**CAALFM_C101490WA, Mitochondrial outer membrane protein OM14 C-terminal domain-containing protein in Candida albicans**

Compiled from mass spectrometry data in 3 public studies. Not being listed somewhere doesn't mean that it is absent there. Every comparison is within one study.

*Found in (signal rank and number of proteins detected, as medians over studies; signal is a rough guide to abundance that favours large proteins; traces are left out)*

cultured cells; rank 1100 of 4300 (1 study)

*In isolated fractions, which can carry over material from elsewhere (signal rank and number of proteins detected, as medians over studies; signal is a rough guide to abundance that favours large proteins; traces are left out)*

cultured cells, mitochondria; rank 31 of 2000 (1 study)
biofilm, extracellular vesicles; rank 91 of 400 (1 study)